## CELE_F19F10.3 DUF4440 domain-containing protein in Caenorhabditis elegans

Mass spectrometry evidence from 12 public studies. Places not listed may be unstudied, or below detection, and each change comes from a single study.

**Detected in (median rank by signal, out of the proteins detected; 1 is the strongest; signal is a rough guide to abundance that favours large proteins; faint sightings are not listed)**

- dauer larva  no. 1200 of 3100 (1 study)
- whole body  no. 2300 of 5100 (3 studies, 2000 to 3000)
- larva  no. 2100 of 3300 (1 study)
- whole organism  no. 2400 of 4500 (5 studies, 1200 to 3300)
- young adult  no. 2800 of 4900 (1 study)

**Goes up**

- UV-B (60 mJ/cm2, 6 h) vs mock treatment — whole L1 larvae of Caenorhabditis elegans lin-52(n771) mutants — 1.5x (n=5)
- day 5 vs day 1 of adulthood, wild type — whole adult C. elegans worms — 1.7x (n=4)
- daf-2(e1370) vs wild type, both at day 15 of adulthood — whole adult C. elegans worms — 2.2x (n=4)
- adult day 12 vs adult day 2, both control RNAi — whole adult Caenorhabditis elegans worms fed E. coli HT115 — 2.1x (n=5)

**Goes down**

- L3 larvae (exiting dauer) vs dauer larvae — whole daf-2(e1370) mutant Caenorhabditis elegans larvae — 5.4x (n=3)
- ncl-1 RNAi vs control RNAi at adult day 12 — whole adult Caenorhabditis elegans worms fed E. coli HT115 — 2x (n=5)